Title: Drosophila melanogaster Dmel\CG7582 – lysoplasmalogenase

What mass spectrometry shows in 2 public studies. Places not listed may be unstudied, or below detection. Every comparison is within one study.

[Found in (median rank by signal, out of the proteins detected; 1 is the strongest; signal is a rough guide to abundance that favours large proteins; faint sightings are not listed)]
• larva  no. 2300 of 5100 (2 studies, 2000 to 2600)

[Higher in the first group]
• heterozygous dilp1 mutation vs mtDNA mutator alone — whole third instar Drosophila melanogaster larvae — 2x (n=4)

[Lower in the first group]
• POLγ exonuclease-deficient mtDNA mutator vs tamas wild-type control — whole third instar Drosophila melanogaster larvae — 1.7x (n=4)